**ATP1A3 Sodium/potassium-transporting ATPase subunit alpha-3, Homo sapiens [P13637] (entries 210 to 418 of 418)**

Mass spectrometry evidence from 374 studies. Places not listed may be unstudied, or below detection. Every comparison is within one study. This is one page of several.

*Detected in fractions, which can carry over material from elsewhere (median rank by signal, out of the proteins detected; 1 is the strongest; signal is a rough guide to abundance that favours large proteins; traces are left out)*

brain, extracellular vesicles  no. 18 of 2400 (2 studies, 15 to 21)
cerebral cortex, synaptoneurosomes  no. 29 of 5400 (1 study)
neuroblastoma xenograft, plasma membrane  no. 26 of 4300 (1 study)
substantia nigra pars compacta, neuromelanin granules  no. 14 of 1200 (1 study)
retina, RIPA buffer extract  no. 31 of 4600 (1 study)
middle frontal gyrus, membranes  no. 20 of 1700 (1 study)
spinal cord, synaptoneurosomes  no. 39 of 5500 (1 study)
fetal cortex cerebroids, insoluble extracellular matrix fraction  no. 30 of 2500 (1 study)
brain, sarkosyl-insoluble fraction  no. 31 of 2500 (1 study)
lung, extracellular vesicles  no. 27 of 1800 (1 study)
prefrontal cortex, small extracellular vesicles  no. 15 of 510 (1 study)
iPSC-derived cortical neurons, insoluble fraction  no. 39 of 3200 (1 study)
cerebral cortex, microvessels  no. 70 of 6100 (1 study)
cerebral organoids, extracellular vesicles  no. 35 of 1300 (1 study)
angular gyrus, Sarkosyl-soluble fraction  no. 68 of 4000 (1 study)
MCF-12F cells, mitochondria  no. 54 of 2100 (1 study)
angular gyrus, sarkosyl-insoluble fraction  no. 110 of 7500 (1 study)
frontal cortex, extracellular matrix  no. 38 of 900 (1 study)
cerebral cortex, synaptosomes  no. 38 of 840 (1 study)
SH-SY5Y cells, mitochondria  no. 72 of 3000 (1 study)
hippocampus, RIPA buffer extract  no. 87 of 4200 (1 study)
frontal cortex, aggregate-depleted supernatant  no. 56 of 1500 (1 study)
spinal cord, insoluble fraction  no. 39 of 690 (1 study)
frontal cortex, high-speed pellet  no. 52 of 1100 (1 study)
NBL-S cells, plasma membrane  no. 110 of 4800 (1 study)
NCCIT cells, membranes  no. 100 of 3400 (1 study)
SK-N-BE(2)-C cells, plasma membrane  no. 140 of 4900 (1 study)
NB-EBC1 cells, plasma membrane  no. 150 of 5000 (1 study)
cerebral cortex, insoluble fraction  no. 78 of 1200 (1 study)
retinal pigment epithelium, mitochondria-enriched fraction  no. 150 of 4100 (1 study)
parietal cortex, extracellular matrix  no. 60 of 590 (1 study)
MDA-MB-231 cells, mitochondria  no. 120 of 2100 (1 study)
subventricular zone, extracellular matrix  no. 70 of 700 (1 study)
REH cells, cell surface  no. 130 of 2300 (1 study)
brain, extracellular matrix  no. 97 of 1200 (1 study)
SH-SY5Y cells, cell surface  no. 140 of 2300 (1 study)
iPSC-derived motor neurons, synaptosomes  no. 170 of 3300 (1 study)
Brodmann area 39 cortex, sarkosyl-insoluble fraction  no. 100 of 1200 (1 study)
fetal cortex cerebroids, cellular CHAPS-soluble fraction  no. 160 of 2700 (1 study)
substantia nigra, synaptosomes  no. 99 of 1100 (1 study)
retina, lysis buffer extract  no. 230 of 4400 (1 study)
substantia nigra, neuromelanin granules  no. 150 of 1800 (1 study)
cingulate gyrus, sarkosyl-insoluble fraction  no. 120 of 1100 (1 study)
HEK293T cells, lysosomes  no. 190 of 2600 (1 study)
hippocampus, lysis buffer extract  no. 240 of 4300 (1 study)
BV-173 cells, cell surface  no. 190 of 2500 (1 study)
cerebral cortex, sarkosyl-insoluble fraction  no. 160 of 1800 (1 study)
fibroblasts, virions (human cytomegalovirus with Homo sapiens)  no. 79 of 400 (1 study)
frontal cortex, sarkosyl-insoluble fraction  no. 190 of 2100 (1 study)
HEK293T cells, SEC61b-positive ER membrane vesicles  no. 170 of 1700 (1 study)
caudate nucleus, extracellular vesicles  no. 120 of 840 (1 study)
prefrontal cortex, extracellular vesicles  no. 120 of 820 (1 study)
HEK293T cells, REEP5-positive ER membrane vesicles  no. 260 of 3700 (1 study)
HEK293T cells, microsomes  no. 360 of 6400 (1 study)
Kelly cells, plasma membrane  no. 270 of 3400 (1 study)
B-ALL cell lines, cell surface  no. 130 of 750 (1 study)
T47D cells, mitochondria  no. 220 of 2100 (1 study)
fetal cortex cerebroids, soluble ECM fraction  no. 260 of 2800 (1 study)
BEL-1 cells, cell surface  no. 240 of 2300 (1 study)
NGP cells, plasma membrane  no. 380 of 5500 (1 study)
brain microvessels, microvessels  no. 240 of 1600 (1 study)
myeloma cell lines, cell surface  no. 170 of 850 (1 study)
RS4;11 cells, cell surface  no. 300 of 2600 (1 study)
hippocampus, extracellular matrix  no. 140 of 500 (1 study)
retina, extracellular vesicles  no. 220 of 1300 (1 study)
ARH-77 cells, cell surface  no. 340 of 2500 (1 study)
Jurkat cells, extracellular vesicles  no. 400 of 3100 (2 studies, 200 to 590)
TOM-1 cells, cell surface  no. 360 of 2300 (1 study)
HEK293T cells, extracellular vesicles  no. 450 of 3400 (2 studies, 420 to 480)
SEM cells, cell surface  no. 380 of 2400 (1 study)
L363 cells, cell surface  no. 430 of 3000 (1 study)
appendix, lysosome-enriched fraction  no. 430 of 2100 (1 study)
brain, total lysate  no. 300 of 1100 (1 study)
IMR-5 cells, plasma membrane  no. 620 of 4500 (1 study)
AMO-1 cells, cell surface  no. 550 of 3000 (2 studies, 470 to 640)
HBEC34-KT cells, culture medium  no. 830 of 5000 (1 study)
RPMI 8226 cells, cell surface  no. 700 of 3400 (1 study)
PNT2 cells, membranes  no. 680 of 3000 (1 study)
HCT116 cells, extracellular vesicles  no. 550 of 1800 (1 study)
A549 cells, early endosomes (Homo sapiens with Influenza A virus)  no. 1200 of 7400 (1 study)
HEK293 cells, soluble fraction  no. 950 of 4300 (1 study)
N/TERT keratinocytes, cell surface  no. 800 of 2800 (1 study)
A549 cells, late endosomes (Homo sapiens with Influenza A virus)  no. 1400 of 7200 (1 study)
HCT116 cells, membranes  no. 1100 of 3800 (1 study)

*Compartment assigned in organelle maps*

plasma membrane  U2OS cells, Flp-In 293 cells, HCC827 cells, U251 cells, HEK293 cells

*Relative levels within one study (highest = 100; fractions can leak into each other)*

SK-BR-3 cells 100, HCC1937 cells 69, HCC1569 cells 63, HCC1954 cells 42, down to HCC1187 cells 31
T47D cells 100, HCC1143 cells 74, MDA-MB-157 cells 71, HCC1419 cells 65, down to SUM149PT cells 47
cortical neurons 100, induced pluripotent stem cells 42, neural progenitor cells 12
induced pluripotent stem cells 100, embryoid bodies 23, foreskin fibroblasts 4
induced pluripotent stem cells 100, RKO cells 46, HT-29 cells 27
embryonic stem cells 100, foreskin fibroblasts 45, embryoid bodies 43
REH cells cell surface 100, BV-173 cells cell surface 50, BEL-1 cells cell surface 28, RS4;11 cells cell surface 27, down to EBV B lymphoblastoid cells cell surface 1
RS4;11 cells 100, KG-1a cells 54, ME-1 cells 47, SET-2 cells 12, down to THP-1 cells 3
TANOUE cells 100, 697 cells 96, LC4-1 cells 92, PEER cells 87, down to 380 cells 22
TT cells 100, KYSE-270 cells 34, COR-L24 cells 14, SU.86.86 cells 1
spinal cord 100, subplate 54, cerebellar white matter 42, cerebellar cortex 29, down to lateral ganglionic eminence 8
PNT2 cells membranes 100
iPSC-derived endothelial cells 100, induced pluripotent stem cells 11
Jurkat cells 100, NCI-H2030 cells 46, LPS141 cells 24
fractions of HEK293T cells: REEP5-positive ER membrane vesicles 100, microsomes 69, whole 29

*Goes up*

term vs second trimester gestation, in extracellular vesicles isolated from human amniotic fluid: 1.8× (n=6)
directed maturation protocol vs serum-free protocol, in human pluripotent stem cell-derived cardiac organoids: 2.5× (n=4)
day 70 vs day 0 of differentiation, in human cerebral organoids derived from stem cells: 1.7× (n=4)
day 120 vs day 0 of differentiation, in human cerebral organoids derived from stem cells: 1.8× (n=4)
neurons vs neural progenitor cells, in cortical neurons differentiated from human induced pluripotent stem cells vs neural progenitor cells differentiated from human induced pluripotent stem cells: 8× (n=6)
cortical organoids (IDMA medium) vs undifferentiated iPSCs, in 10-week cortical organoids differentiated from human induced pluripotent stem cells vs human induced pluripotent stem cells (UCLiOO017-A-1 line): 38× (n=3)
cortical organoids (BrainPhys medium) vs undifferentiated iPSCs, in 10-week cortical organoids differentiated from human induced pluripotent stem cells vs human induced pluripotent stem cells (UCLiOO017-A-1 line): 44× (n=3)
Torin plus ATR inhibitor vs Torin alone, in cultured human cells (FamB set): 1.3× (n=4)
14 days of differentiation (PBS) vs undifferentiated, in human neural stem cells differentiated in culture for 14 days vs human neural stem cells in culture: 17× (n=3)
90 days of differentiation vs undifferentiated stem cells, in human neocortex-derived neuroepithelial stem cell cultures: 7.2× (n=3)
120 days of differentiation vs undifferentiated stem cells, in human neocortex-derived neuroepithelial stem cell cultures: 2.6× (n=2)
DAP5 shRNA knockdown vs non-targeting shRNA, in human H9 embryonic stem cells grown on Matrigel after passage on mouse feeder fibroblasts: 3.5× (n=4)
5 µM FRB44 vs untreated, in patient-derived GNS166 glioma stem cells cultured as adherent neural stem cell cultures: quantified only in FRB44 (n=4)
5 µM FRB56 vs untreated, in patient-derived GNS166 glioma stem cells cultured as adherent neural stem cell cultures: quantified only in FRB56 (n=4)
chloroquine vs untreated, in human Hap1 cells: 1.3× (n=2)
chloroquine vs untreated, both DDI2 knockout, in human Hap1 cells: 1.4× (n=2)
doxycycline-induced SPG7 E409Q vs uninduced (DMSO), in human HEK cells with inducible His-tagged SPG7: 1.5× (n=5)
10-fold excess cysteine vs complete medium (24 h), in human HEK293T cells: 1.7× (n=4)
MG132 vs DMSO in complete medium, in human HEK293T cells: 2.1× (n=4)
vaccinia virus infection (18 h) vs mock, in human HFFF-TERT fibroblasts, cell-surface glycoprotein enrichment: 1.3× (n=2)
PHLDA1 silencing vs control shRNA, in human IMR-32 neuroblastoma cells stably transduced with shRNA lentivirus: 1.7× (n=5)
Ngn2-induced neurons (18 days) vs hiPSCs, in human hiPSC-derived Ngn2-induced neurons vs human hiPSCs: 7.2× (n=2)
differentiation time point 10 vs time point 1, in human iPSC-derived NGN2-induced glutamatergic neurons: 9.6× (n=2)
day 2 vs day 0 of neuronal differentiation, in H9 human embryonic stem cells differentiating into induced neurons by NGN2 induction: 2× (n=2)
day 4 vs day 0 of neuronal differentiation, in H9 human embryonic stem cells differentiating into induced neurons by NGN2 induction: 4.5× (n=2)
day 6 vs day 0 of neuronal differentiation, in H9 human embryonic stem cells differentiating into induced neurons by NGN2 induction: 6.3× (n=2)
day 8 vs day 0 of neuronal differentiation, in H9 human embryonic stem cells differentiating into induced neurons by NGN2 induction: 8.1× (n=2); this study has 2 more such comparisons
9 days of differentiation vs undifferentiated iPSCs, in human iPSC-derived NGN2-induced glial-free excitatory neurons (igNeurons) differentiated from iPSCs: 54× (n=3)
day 15 vs day 9 of differentiation, in human iPSC-derived NGN2-induced glial-free excitatory neurons (igNeurons) differentiated from iPSCs: 1.6× (n=3)
day 40 neurons vs undifferentiated iPSCs, in human iPSC-derived NGN2-induced glial-free excitatory neurons (igNeurons) differentiated from iPSCs: 140× (n=3)
day 7 of neuronal induction vs undifferentiated iPSCs, in human iPSC-derived cells carrying doxycycline-inducible NGN2, cultured feeder-free: 5.5× (n=3)
day 14 of neuronal induction vs undifferentiated iPSCs, in human iPSC-derived cells carrying doxycycline-inducible NGN2, cultured feeder-free: 7.8× (n=3)
iPSC 201B7 vs parental dermal fibroblasts, in human induced pluripotent stem cells 201B7 vs human dermal fibroblasts HDF1388 in culture: quantified only in iPSC (n=3)
day 60 vs day 5 of maturation, wild type, in human iPSC-derived cardiomyocytes: 9.5× (n=3)
day 60 vs day 5 of maturation, cTnC D65A mutant, in human iPSC-derived cardiomyocytes: 5.7× (n=3)
iPSC-derived endothelial cells (day 21) vs undifferentiated iPSCs, in human iPSC-derived endothelial cells vs human induced pluripotent stem cells: 9.3× (n=3)
day 7 of neuronal differentiation vs undifferentiated iPSCs, in human KOLF2.1J iPSCs differentiated into neurons in culture: 2.2× (n=5)
day 10 of neuronal differentiation vs undifferentiated iPSCs, in human KOLF2.1J iPSCs differentiated into neurons in culture: 2.5× (n=5)
day 14 of neuronal differentiation vs undifferentiated iPSCs, in human KOLF2.1J iPSCs differentiated into neurons in culture: 5× (n=5)
day 21 of neuronal differentiation vs undifferentiated iPSCs, in human KOLF2.1J iPSCs differentiated into neurons in culture: 5.9× (n=5)
day 28 of neuronal differentiation vs undifferentiated iPSCs, in human KOLF2.1J iPSCs differentiated into neurons in culture: 6.7× (n=5)
day 5 vs day 0 of doxycycline-induced NGN3 differentiation, in human NGN3-inducible iPSC-derived neurons (NGN3m line) differentiated in culture: 2.4× (n=3)
day 5 vs day 3 of doxycycline-induced NGN3 differentiation, in human NGN3-inducible iPSC-derived neurons (NGN3m line) differentiated in culture: 2.6× (n=3)
day 15 of differentiation vs day 0, wild type, in human LUHMES cells differentiated towards neurons in culture: 3.3× (n=3)
STARD7 shRNA knockdown vs control shRNA, in human MCF7 breast cancer cells: 2.3× (n=3)
palbociclib (7 days) vs DMSO, in serum-containing medium, in human MDA-MB-231 breast cancer cells: 1.6× (n=2)
differentiation time point 10 vs time point 1, in human iPSC-derived patterned motor neurons: 7.9× (n=2)
3D neurosphere culture vs 2D monolayer culture, in iPSC-derived neural stem cells from human donors: 1.5× (n=5)
DOT1L inhibitor plus EZH2 inhibitor vs DMSO, in human OCI-Ly18 diffuse large B cell lymphoma cells: 1.6× (n=4)
5 uM brequinar (24 h) vs DMSO, in human PaTu-8988T pancreatic cancer cells: 1.5× (n=3)
day 3 vs day 0 of neuronal induction, 2D culture, in human ReNcell neural stem cells differentiated into neurons: 6.8× (n=2)
day 8 vs day 0 of neuronal induction, 2D culture, in human ReNcell neural stem cells differentiated into neurons: 9.5× (n=2)
day 18 vs day 0 of neuronal induction, 2D culture, in human ReNcell neural stem cells differentiated into neurons: 13× (n=2)
day 3 vs day 0 of neuronal induction, 3D culture, in human ReNcell neural stem cells differentiated into neurons: 2.1× (n=2); this study has 2 more such comparisons
differentiated vs undifferentiated, wild type, in human SH-SY5Y neuroblastoma cells: 2.4× (n=3)
retinoic acid in 10% FBS for 6 days vs undifferentiated, in human SH-SY5Y neuroblastoma cells: 1.6× (n=3)
day 60 vs day 40, in intact dorsal forebrain-enriched telencephalic organoids grown from human H9 embryonic stem cells: 1.4× (n=3)
day 90 vs day 60, in intact dorsal forebrain-enriched telencephalic organoids grown from human H9 embryonic stem cells: 1.6× (n=3)
MVA infection (12 h) vs mock-infected (12 h), in PMA-differentiated human THP-1 macrophages: 1.5× (n=2)
MVA infection with cytosine arabinoside (12 h) vs mock-infected (12 h), in PMA-differentiated human THP-1 macrophages: 1.4× (n=2)
DON vs untreated, in human U937 promonocytic cells: 1.3× (n=3)

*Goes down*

PeS-9 (4 µM, 48 h) vs DMSO vehicle, in human 22Rv1 prostate cancer cells: 2.7× (n=3)
embryoid bodies vs iPSCs, in embryoid bodies differentiated from human hi12 iPSCs vs human hi12 induced pluripotent stem cells: 4.4× (n=3)
embryoid body differentiation vs undifferentiated stem cells, in embryoid bodies differentiated from human H9 embryonic stem cells vs human H9 embryonic stem cells: 2.2× (n=3)
embryoid body differentiation vs undifferentiated stem cells, in embryoid bodies differentiated from human HS980 embryonic stem cells vs human HS980 embryonic stem cells: 2.4× (n=3)
miR-34a vs negative control siRNA, in human HEK293T cells: 1.3× (n=5)
abasic-modified miR-34a vs negative control siRNA, in human HEK293T cells: 1.3× (n=5)
10 µM DUBTAC A1 (48 h) vs DMSO, in human Huh7 cells: 1.9× (n=3)
induced hepatocytes vs iPSCs, both control, in induced hepatocytes differentiated from human iPSCs in culture vs human induced pluripotent stem cells: quantified only in iPSC control (n=5)
day 17 of differentiation vs day 0, in human induced pluripotent stem cells differentiated into keratinocytes in culture: quantified only in Day 0 (n=5)
erdafitinib-resistant vs parental, in human JMSU1 bladder cancer cells: 7.6× (n=3)
CL1-5 cell line vs CL1-0 cell line, in membrane proteins from human lung adenocarcinoma cell lines: 23× (n=3)
ALKAL2 (24 h) vs untreated, in human NB1 neuroblastoma cells: 1.3× (n=2)
neural progenitor cells vs pluripotent stem cells, in neural progenitor cells differentiated from human induced pluripotent stem cells vs human induced pluripotent stem cells: 3.4× (n=6)
day 120 vs day 40 in hSYN1::dTomato+ neurons, in hSYN1::dTomato-positive cells FACS-sorted from telencephalic organoids grown from human H9 dual reporter stem cells: 1.5× (n=3)
STAU1 knockdown vs control, in human RD embryonal rhabdomyosarcoma cells: quantified only in Control (n=3)
12 h after enzymatic dissociation vs undissociated monolayer, in human induced pluripotent stem cell-derived retinal pigment epithelium monolayers: 1.3× (n=3)
48 h after enzymatic dissociation vs undissociated monolayer, in human induced pluripotent stem cell-derived retinal pigment epithelium monolayers: 2.3× (n=3)
HFrEF with right ventricular dysfunction vs non-failing donor hearts, in right ventricular myocardium of human hearts: 1.7× (n=10)
heterozygous USP7 knockout vs wild type, differentiated, in human SH-SY5Y neuroblastoma cells: 1.8× (n=3)
TBXT-inhibiting DARPin D4 vs control DARPin E3_5, both with non-targeting sgRNA, in human UM-Chor1 chordoma cells expressing Cas9: 4.2× (n=3)
TBXT-inhibiting DARPin D4 vs control DARPin E3_5, both with IGFBP3 knockout, in human UM-Chor1 chordoma cells expressing Cas9: 2.9× (n=3)
etoposide-resistant WERI-ETOR vs parental WERI-RB1, in human WERI-RB1 retinoblastoma cells: 2.5× (n=5)

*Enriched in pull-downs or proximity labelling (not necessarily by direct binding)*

wild-type Sec61b pull-down vs control pull-down, in Sec61b pull-downs from human HEK293 cells: 8.8× (n=2)
wild-type Sec61b pull-down with ER stress-inducing drug vs control pull-down, in Sec61b pull-downs from human HEK293 cells: 11× (n=2)
PLD3-FLAG pull-down vs untagged PLD3 control, in anti-FLAG pull-downs from human HEK293T cells co-expressing PLD3 and FICD: quantified only in PLD3-FLAG bait (n=3)
surface-biotinylated capture vs control capture, normoxia, in streptavidin pull-downs from human U87MG glioma cells: 10× (n=3)
surface-biotinylated capture vs control capture, hypoxia, in streptavidin pull-downs from human U87MG glioma cells: 6.1× (n=3)
endocytosed biotinylated capture vs control capture, normoxia, in streptavidin pull-downs from human U87MG glioma cells: 5.4× (n=3)
endocytosed biotinylated capture vs control capture, hypoxia, in streptavidin pull-downs from human U87MG glioma cells: 3.6× (n=3)

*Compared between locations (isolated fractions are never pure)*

density fraction 8 vs fraction 1, in extracellular vesicles isolated by density gradient from postmortem brain tissue of individuals with Alzheimer's disease: 1.6× lower (n=5)
isolated cerebral vessels vs bulk cortical tissue, in cortical brain tissue of healthy adult humans: 13× lower (n=4)
fibroblasts vs iPSCs, in Homo sapiens: 24× lower (n=3)
foreskin fibroblasts vs H9 embryonic stem cells, in Homo sapiens: 2.2× lower (n=3)
microsomes vs cell lysate, in human HEK293T cells expressing cleavable epitope-tagged REEP5: 1.9× higher (n=3)
HT-29 cells vs iPSCs, in Homo sapiens: 3.5× lower (n=3)
100,000 g pellet vs 10,000 g pellet, in extracellular vesicles from conditioned medium of human Jurkat cells: 1.6× higher (n=3)
nucleus vs cytosol, in human neural stem cells: 2× higher (n=4)
hSYN1::dTomato+ neurons vs SOX2::EGFP+ progenitors at day 40, in Homo sapiens: 2.9× higher (n=3)
hSYN1::dTomato+ neurons vs SOX2::EGFP+ progenitors at day 60, in Homo sapiens: 2.3× higher (n=3)
hSYN1::dTomato+ neurons vs SOX2::EGFP+ progenitors at day 90, in Homo sapiens: 1.6× higher (n=3)
RKO cells vs iPSCs, in Homo sapiens: 2.2× lower (n=3)
RS4;11 B-ALL cells vs EBV B lymphoblastoid cells, in Homo sapiens cell surface: 38× higher (n=3)
spinal cord vs cerebral cortex, in formalin-fixed paraffin-embedded mid-gestation human fetal brain tissue (14-16 gestational weeks): 3.5× higher (n=6)
purified myelin vs white matter homogenate, in Homo sapiens white matter: 2× higher (n=2)

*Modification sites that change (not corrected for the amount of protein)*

K44 acetylation (P13637): MS-275 (3 µM, 24 h) vs untreated, in human HAP1 cells: 1.5× higher (n=3)
K44 acetylation (P13637): HDAC3 knockout with catalytically inactive HDAC3 vs wild type, in human HAP1 cells: 1.4× lower (n=3)
K458 ubiquitylation (GlyGly on lysine) (P13637): atrial fibrillation vs sinus rhythm, in left atrial appendage tissue of patients undergoing cardiac valve surgery: 1.7× higher (n=3)
S207 phosphorylation (P13637): 10% serum (10 min) vs untreated, in human MIA PaCa-2 cells: 8.4× lower (n=4)